Dmel\CG42329 (NRF domain-containing protein) in Drosophila melanogaster

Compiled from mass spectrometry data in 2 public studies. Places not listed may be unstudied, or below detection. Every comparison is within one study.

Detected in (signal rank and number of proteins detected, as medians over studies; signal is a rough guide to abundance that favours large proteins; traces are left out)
prepupa; rank 4700 of 6900 (1 study)

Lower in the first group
dissected guts of adult female Drosophila melanogaster | P. entomophila infection (16 h) vs uninfected | quantified only in female uninfected (n=5)
Drosophila melanogaster prepupae | Lsp2 knockdown vs control | 2x (n=6)